Syntrophin beta 1 (SNTB1) in Equus caballus [A0A5F5PNE8]

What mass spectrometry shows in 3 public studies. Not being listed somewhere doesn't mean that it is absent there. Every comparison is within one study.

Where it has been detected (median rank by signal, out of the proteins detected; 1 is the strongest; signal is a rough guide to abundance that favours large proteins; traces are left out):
- left atrium | rank 740 of 4500 (1 study)
- right atrium | rank 840 of 4800 (1 study)
- right ventricle | rank 1000 of 4600 (1 study)
- left ventricle | rank 1400 of 4500 (1 study)
- endometrium | rank 1200 of 2000 (1 study)
- common digital extensor tendon | rank 1900 of 3800 (1 study)
- superficial digital flexor tendon | rank 2100 of 4600 (1 study)
- deep digital flexor tendon | rank 2000 of 3900 (1 study)